**Homo sapiens RRP7BP (Putative ribosomal RNA-processing protein 7 homolog B)**

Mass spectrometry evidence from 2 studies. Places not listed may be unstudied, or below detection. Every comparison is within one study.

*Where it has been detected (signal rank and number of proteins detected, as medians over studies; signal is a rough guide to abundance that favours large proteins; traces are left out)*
CHME3 cells [#1800 of 3800 (1 study)]

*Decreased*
palbociclib 6 days vs 2 days, in human RPE1 cells arrested in G1 with palbociclib: 1.4-fold (n=3)
palbociclib alone (enlarged) vs palbociclib plus Torin1 for 6 days, in human RPE1 cells arrested in G1 with palbociclib: 1.4-fold (n=3)